NADPH-dependent alkenal/one oxidoreductase, chloroplastic (AOR) in Arabidopsis thaliana [Q9ZUC1]

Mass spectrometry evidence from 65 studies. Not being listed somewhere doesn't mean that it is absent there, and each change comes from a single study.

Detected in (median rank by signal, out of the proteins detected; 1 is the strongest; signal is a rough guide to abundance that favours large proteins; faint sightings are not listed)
  leaf: no. 160 of 2100 (17 studies, middle half 130 to 300)
  leaf epidermis (Arabidopsis thaliana with Fusarium graminearum): no. 210 of 3600 (1 study)
  leaf epidermis: no. 210 of 3700 (1 study)
  seedling: no. 270 of 3900 (20 studies, middle half 200 to 420)
  seedling (Arabidopsis thaliana with Actinacidiphila cocklensis): no. 220 of 2400 (1 study)
  seedling (Arabidopsis thaliana with Actinacidiphila bryophytorum): no. 240 of 2400 (1 study)
  shoot: no. 340 of 4100 (6 studies, 63 to 780)
  rosette: no. 280 of 2500 (5 studies, 160 to 890)
  whole plant: no. 470 of 4600 (5 studies, 320 to 710)
  cell suspension culture: no. 1800 of 4800 (1 study)
  seed: no. 2500 of 7800 (1 study)
  cultured cells: no. 1800 of 3100 (2 studies, 1300 to 2200)

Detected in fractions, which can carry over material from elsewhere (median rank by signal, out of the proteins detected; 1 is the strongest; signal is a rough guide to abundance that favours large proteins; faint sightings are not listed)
  leaf, soluble fraction: no. 110 of 2000 (2 studies, 42 to 170)
  leaf, apoplastic fluid: no. 92 of 1300 (1 study)
  leaf apoplast, apoplastic fluid (Arabidopsis thaliana with Albugo laibachii): no. 120 of 2000 (1 study)
  leaf, chloroplasts: no. 150 of 1400 (1 study)
  leaf apoplast, apoplastic fluid: no. 200 of 1400 (2 studies, 120 to 270)
  leaf apoplast, apoplastic fluid (Arabidopsis thaliana with Albugo candida): no. 260 of 2000 (1 study)
  cotyledon, soluble fraction: no. 300 of 1800 (1 study)
  leaf, ammonium sulfate fraction: no. 290 of 1300 (1 study)
  leaf, membranes: no. 560 of 2600 (1 study)
  cell suspension culture, soluble fraction: no. 1700 of 6000 (1 study)

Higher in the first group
  seeds of Arabidopsis thaliana Col-0; 72 h vs 48 h after imbibition: 6x (n=3)
  whole seedlings of Arabidopsis thaliana Col-0 grown 3 days in the dark; 24 h white light vs 0 h (etiolated): 3.6x (n=3)
  whole seedlings of Arabidopsis thaliana Col-0 grown 3 days in the dark; 48 h white light vs 0 h (etiolated): 5x (n=3)
  whole seedlings of Arabidopsis thaliana Col-0 grown 3 days in the dark; 72 h white light vs 0 h (etiolated): 5.9x (n=3)
  whole seedlings of Arabidopsis thaliana Col-0 grown 3 days in the dark; 96 h white light vs 0 h (etiolated): 6.1x (n=3)
  Arabidopsis thaliana cell suspension cultures; light-grown vs dark-grown: 5.3x (n=4)

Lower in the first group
  rosette leaves of Arabidopsis thaliana Col-0 plants; combined high light and chilling stress (72 h) vs control conditions, in Col-0: 1.5x (n=3)
  leaves of 28-day-old Arabidopsis thaliana plants; pNHP1 line vs wild type: 1.8x (n=3)
  leaves of 28-day-old Arabidopsis thaliana plants; pNHP2 line vs wild type: 1.9x (n=3)
  3-day-old Arabidopsis thaliana seedlings; bpg2 mutant with heterozygous uS10c deletion vs wild type: 1.7x (n=3)
  seedlings of Arabidopsis thaliana Col-0; 150 mM NaCl for 2 days vs untreated, in Col-0: 1.6x (n=3)
  rof1 rof2 double mutant Arabidopsis thaliana seedlings vs wild-type Arabidopsis thaliana seedlings; rof1 rof2 double mutant vs wild type, both at 22 °C: 1.8x (n=3)
  6-day-old Arabidopsis thaliana Col-0 seedlings; lincomycin vs untreated, in Col-0: 12x (n=3)
  6-day-old Arabidopsis thaliana gun1-102 mutant seedlings; lincomycin vs untreated, in gun1-102 mutant: 13x (n=3)
  whole Arabidopsis thaliana plants; var1-1 mutant vs wild type, under cold stress at 12 °C: 2.7x (n=3)
  Arabidopsis thaliana Col-0 plants; nitrogen starvation vs control with nitrogen: 2.1x (n=4)
  Arabidopsis thaliana plants; carbon starvation vs control with carbon, in atg5 knockout: 1.6x (n=4)
  Arabidopsis thaliana plants; nitrogen starvation vs control with nitrogen, in atg5 knockout: 4.1x (n=4)
  Arabidopsis thaliana plants; carbon starvation vs control with carbon, in atg7 knockout: 1.5x (n=4); this study has 2 more such comparisons